**Chloride channel protein 1 (CLCN1) in Homo sapiens**

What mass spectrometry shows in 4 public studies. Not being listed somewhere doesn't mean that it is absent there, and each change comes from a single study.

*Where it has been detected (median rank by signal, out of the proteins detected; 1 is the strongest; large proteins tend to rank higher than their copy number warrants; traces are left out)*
* Huh7 cells (Homo sapiens with Zika virus): rank 1200 of 1800 (1 study)
* skeletal muscle: rank 2800 of 5100 (1 study)
* high-grade glioma: rank 2800 of 4600 (1 study)

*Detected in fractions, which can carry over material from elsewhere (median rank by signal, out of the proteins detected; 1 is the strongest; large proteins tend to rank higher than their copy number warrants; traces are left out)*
* fibroblasts, virions (human cytomegalovirus with Homo sapiens): rank 120 of 400 (1 study)
* Huh7 cells, polysomes: rank 260 of 990 (1 study)